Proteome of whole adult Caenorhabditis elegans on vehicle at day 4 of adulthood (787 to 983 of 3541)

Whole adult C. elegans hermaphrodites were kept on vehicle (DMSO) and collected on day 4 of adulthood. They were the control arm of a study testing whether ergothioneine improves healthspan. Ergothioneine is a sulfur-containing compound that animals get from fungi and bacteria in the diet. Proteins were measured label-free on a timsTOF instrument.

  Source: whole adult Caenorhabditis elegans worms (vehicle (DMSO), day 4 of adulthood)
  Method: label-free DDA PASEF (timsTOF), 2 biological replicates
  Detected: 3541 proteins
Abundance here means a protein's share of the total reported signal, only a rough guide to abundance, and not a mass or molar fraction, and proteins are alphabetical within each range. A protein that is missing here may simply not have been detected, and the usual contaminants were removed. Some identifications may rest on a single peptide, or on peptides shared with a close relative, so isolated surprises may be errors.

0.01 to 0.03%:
Gene,Name
abce-1,"ABC transporter, class E"
abcf-1,ABC transporter domain-containing protein
AC3.5,Aminopeptidase-like protein AC3.5
acox-1.1,Acyl-coenzyme A oxidase acox-1.1
acp-1,Putative acid phosphatase 1
acs-19,Acetyl-coenzyme A synthetase
ads-1,Alkyldihydroxyacetonephosphate synthase
ahsa-1,Activator of Hsp90 ATPase AHSA1-like N-terminal domain-containing protein
aipl-1,Anaphase-promoting complex subunit 4-like WD40 domain-containing protein
alh-4,Aldehyde dehydrogenase
alh-6,Multifunctional fusion protein
alh-7,"Succinate-semialdehyde dehydrogenase, mitochondrial"
ampd-1,AMP deaminase
apb-1,AP complex subunit beta
argk-1,arginine kinase
art-1,Probable very-long-chain enoyl-CoA reductase art-1
arx-1,Actin-related protein 3
asg-1,"Probable ATP synthase subunit g 1, mitochondrial"
asna-1,ATPase asna-1
atn-1,"Alpha-actinin, sarcomeric"
attf-2,AT hook Transcription Factor family
B0395.3,Choline/carnitine acyltransferase domain-containing protein
C01G6.3,Lipoprotein
C05D11.1,Uncharacterized protein C05D11.1
C14F11.4,AIP3 domain-containing protein
C18B2.3,Uncharacterized protein
C34C12.8,"GrpE protein homolog, mitochondrial"
C44B7.5,Uncharacterized protein C44B7.5
C46G7.2,Uncharacterized protein
cand-1,Cullin-associated NEDD8-dissociated protein 1
cap-2,F-actin-capping protein subunit beta
cbl-1,plant cystathionine gamma-synthase
ccg-1,Conserved Cysteine/Glycine domain protein
cdkr-3,CDK5RAP3 protein homolog
CELE_D1054.8,"DeHydrogenases, Short chain"
CELE_D1086.10,DUF281 domain-containing protein
CELE_F32A11.1,Mitochondrial import inner membrane translocase subunit Tim21
CELE_F38B6.4,Trifunctional purine biosynthetic protein adenosine-3
CELE_F46H5.7,AMPK1_CBM domain-containing protein
CELE_F53H4.2,DUF19 domain-containing protein
CELE_F54D5.3,NIM-2 protein
CELE_H03A11.2,NLPC_P60 domain-containing protein
CELE_T07C4.3,ANK_REP_REGION domain-containing protein
CELE_T09B4.8,"Alanine--glyoxylate aminotransferase 2, mitochondrial"
CELE_T14G8.3,Hypoxia up-regulated protein 1
CELE_T22B7.7,HotDog ACOT-type domain-containing protein
CELE_W01A11.1,Epoxide hydrolase
CELE_Y47G6A.22,"DeHydrogenases, Short chain"
CELE_Y51H7C.13,CC domain-containing protein
CELE_Y53H1B.2,Slit-like 3 protein
CELE_Y54E5A.5,Polysaccharide biosynthesis domain-containing protein
CELE_Y55F3AM.13,FH2 domain-containing protein
CELE_Y57E12AL.6,Uncharacterized protein
CELE_Y71H2AM.11,Peptidase M20 dimerisation domain-containing protein
CELE_Y71H2B.4,Lipoprotein
CELE_ZK1058.9,Uncharacterized protein
cisd-3.2,Iron-binding zinc finger CDGSH type domain-containing protein
clec-63,C-type LECtin
clic-1,Clathrin light chain
clik-3,CaLponIn-liKe proteins
clu-1,Clustered mitochondria protein homolog
cnp-2,Calcineurin-interacting protein 2
copa-1,Coatomer subunit alpha
copb-1,Coatomer subunit beta
copd-1,Probable coatomer subunit delta
ctl-2,Peroxisomal catalase 1
ctps-1,CTP synthase
cyc-1,Cytochrome c domain-containing protein
cysl-3,Cysteine synthase 3
cytb-5.2,Cytochrome b5 heme-binding domain-containing protein
dhs-14,"DeHydrogenases, Short chain"
dhs-3,Protein dhs-3
dnj-12,DNaJ domain (Prokaryotic heat shock protein)
dpt-1,Dipeptidyl peptidase 3
dut-1,dUTP diphosphatase
ebp-2,Calponin homology domain-containing protein
eif-1,SUI1 domain-containing protein
eif-1.a,Eukaryotic translation initiation factor 4C
eif-3.B,Eukaryotic translation initiation factor 3 subunit B
eif-3.K,Eukaryotic translation initiation factor 3 subunit K
frm-1,Moesin/ezrin/radixin homolog 1
gars-1,Glycine--tRNA ligase
gfat-2,glutamine--fructose-6-phosphate transaminase (isomerizing)
glh-1,ATP-dependent RNA helicase glh-1
glrx-22,Glutaredoxin domain-containing protein
got-2.1,Aspartate aminotransferase
gpd-4,Glyceraldehyde-3-phosphate dehydrogenase 4
gst-13,glutathione transferase
gyg-2,glycogenin glucosyltransferase
hars-1,Histidine--tRNA ligase
hcf-1,Host cell factor homolog hcf-1
hgrs-1,Hepatocyte growth factor-regulated tyrosine kinase substrate
him-4,Ig-like domain-containing protein
hmg-1.1,HMG box domain-containing protein
hpo-18,"ATP synthase subunit epsilon, mitochondrial"
hrpa-1,Heterogeneous nuclear ribonucleoprotein A1
hsp-17,SHSP domain-containing protein
htz-1,Histone H2A.V
ifa-4,Intermediate filament protein ifa-4
ife-2,Eukaryotic translation initiation factor 4E-2
iffb-1,Eukaryotic translation initiation factor 5B
ifg-1,MIF4G domain-containing protein
kin-3,Casein kinase II subunit alpha
klc-2,Kinesin light chain
larp-1,La-related protein 1
lars-1,Leucine--tRNA ligase
lbp-5,Fatty acid-binding protein homolog 5
ldh-1,L-lactate dehydrogenase
lec-3,32 kDa beta-galactoside-binding lectin lec-3
let-721,"Electron transfer flavoprotein-ubiquinone oxidoreductase, mitochondrial"
let-92,Serine/threonine-protein phosphatase 2A catalytic subunit
lron-7,LRRCT domain-containing protein
lsm-3,U6 snRNA-associated Sm-like protein LSm3
ltah-1.1,Aminopeptidase ltah-1.1
mans-2,"Mannosyl-oligosaccharide 1,2-alpha-mannosidase mans-2"
maph-1.1,Microtubule-associated protein homolog maph-1.1
math-33,Ubiquitin carboxyl-terminal hydrolase 7
mbf-1,HTH cro/C1-type domain-containing protein
mccc-2,"Probable methylcrotonoyl-CoA carboxylase beta chain, mitochondrial"
mec-12,Tubulin alpha-3 chain
mlc-4,Myosin regulatory light chain
mmcm-1,"Probable methylmalonyl-CoA mutase, mitochondrial"
nas-11,Zinc metalloproteinase nas-11
nas-37,Zinc metalloproteinase nas-37
ndab-2,Acyl carrier protein
ndua-12,Probable NADH dehydrogenase [ubiquinone] 1 alpha subcomplex subunit 12
ndua-5,Probable NADH dehydrogenase [ubiquinone] 1 alpha subcomplex subunit 5
ndub-7,NADH dehydrogenase [ubiquinone] 1 beta subcomplex subunit 7
nduf-9,"NADH dehydrogenase [ubiquinone] 1 alpha subcomplex subunit 9, mitochondrial"
nep-17,Peptidase_M13_N domain-containing protein
nrfl-1,Na(+)/H(+) exchange regulatory cofactor-like protein nrfl-1
nsun-1,26S rRNA (cytosine-C(5))-methyltransferase nsun-1
nuo-1,"NADH dehydrogenase [ubiquinone] flavoprotein 1, mitochondrial"
nuo-3,NADH dehydrogenase [ubiquinone] 1 alpha subcomplex subunit 6
oig-2,Ig-like domain-containing protein
pah-1,Phenylalanine-4-hydroxylase
pas-3,Proteasome subunit alpha type-4
pat-12,Protein pat-12
pbs-1,Proteasome subunit beta
pbs-3,Proteasome subunit beta type-3
pfas-1,Probable phosphoribosylformylglycinamidine synthase
pfk-1.1,ATP-dependent 6-phosphofructokinase 1
pfn-3,Profilin-3
pgam-5,"Serine/threonine-protein phosphatase Pgam5, mitochondrial"
pgl-1,Guanyl-specific ribonuclease pgl-1
pod-1,Coronin-7
ppm-1.A,Protein phosphatase ppm-1.A
ppm-2,Probable protein phosphatase 2C T23F11.1
pqn-87,MATH domain-containing protein
pyk-2,Pyruvate kinase
qars-1,Probable glutamine--tRNA ligase
rab-11.1,Ras-related protein rab-11.1
rab-7,Ras-related protein Rab-7a
ran-3,Regulator of chromosome condensation
ran-4,Probable nuclear transport factor 2
rmd-1,Regulator of microtubule dynamics protein 1
rpia-1,Probable-ribose 5-phosphate isomerase
rpl-39,Large ribosomal subunit protein eL39
rpn-10,26S proteasome non-ATPase regulatory subunit 4
rpn-2,26S proteasome non-ATPase regulatory subunit 1
rpn-3,26S proteasome non-ATPase regulatory subunit 3
rpn-6.1,Probable 26S proteasome regulatory subunit rpn-6.1
rsp-3,"Probable splicing factor, arginine/serine-rich 3"
sdha-2,"Succinate dehydrogenase [ubiquinone] flavoprotein subunit, mitochondrial"
sec-23,Protein transport protein SEC23
semo-1,Methanethiol oxidase
skpo-3,peroxidase
smc-3,Structural maintenance of chromosomes protein 3
snr-4,Probable small nuclear ribonucleoprotein Sm D2
snr-6,Probable small nuclear ribonucleoprotein E
spig-20,Neuropeptide-Like Protein
srpa-68,Signal recognition particle subunit SRP68
sup-46,RRM domain-containing protein
T22D1.3,Inosine-5'-monophosphate dehydrogenase
T26C12.1,2-hydroxyacyl-CoA lyase 2
tac-1,Transforming acid coiled-coil-containing protein 1
tag-18,Uncharacterized protein
tes-1,TEStin (Human testis-derived transcript) homolog
tni-3,Troponin I 3
tpp-2,Tripeptidyl-peptidase 2
ttr-44,Transthyretin-like family protein
ttr-47,Transthyretin-like family protein
uaf-2,Splicing factor U2AF 35 kDa subunit
uba-2,SUMO-activating enzyme subunit uba-2
ubh-4,Ubiquitin carboxyl-terminal hydrolase ubh-4
ucr-2.3,Peptidase M16 N-terminal domain-containing protein
ufm-1,Ubiquitin-fold modifier 1
unc-108,Ras-related protein Rab-2
unc-116,Kinesin heavy chain
vha-19,V-type proton ATPase subunit S1
vha-5,V-type proton ATPase 116 kDa subunit a 2
vha-6,V-type proton ATPase 116 kDa subunit a 3
wah-1,Pyr_redox_2 domain-containing protein
xrn-2,5'-3' exoribonuclease 2 homolog
Y43F8C.13,Nucleoside hydrolase
zig-11,Ig-like domain-containing protein
ZK632.9,Uncharacterized protein ZK632.9